ycbX – Uncharacterized protein YcbX, Escherichia coli

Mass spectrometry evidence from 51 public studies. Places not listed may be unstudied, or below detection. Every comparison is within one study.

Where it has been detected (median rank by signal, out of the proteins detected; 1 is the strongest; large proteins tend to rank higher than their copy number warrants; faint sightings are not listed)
* cultured cells (Escherichia coli with Piromyces finnis)	no. 510 of 1600 (1 study)
* cultured cells (Escherichia coli with Escherichia virus T7)	no. 960 of 2700 (1 study)
* adhered cells	no. 640 of 1000 (1 study)
* cultured cells	no. 870 of 1900 (44 studies, middle half 610 to 1000)
* biofilm	no. 1000 of 2100 (2 studies, 620 to 1400)
* cultured cells (Escherichia coli with Escherichia phage hildybeyeler)	no. 1200 of 2400 (1 study)

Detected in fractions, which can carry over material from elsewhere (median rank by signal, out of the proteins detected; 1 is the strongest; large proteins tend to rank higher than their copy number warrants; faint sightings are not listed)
* cultured cells, soluble high molecular weight fraction	no. 430 of 1800 (1 study)

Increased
* early stationary phase vs exponential phase — OOPS interphase (protein-RNA adducts) from UV-cross-linked Escherichia coli K-12 DH5α cells grown in M9LB medium — 1.3× (n=3)
* lon E240K suppressor vs rnpA49 parent, both at 30 C — Escherichia coli K-12 MG1655 cultures — 1.3× (n=2)
* mnmA deletion vs wild type — Escherichia coli BW25113 cells grown anaerobically in LB with nitrate — 1.5× (n=3)

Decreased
* 0.5 mM IPTG vs no IPTG, phaB plasmid — engineered E. coli strain MX203 cultures — 2.2× (n=3)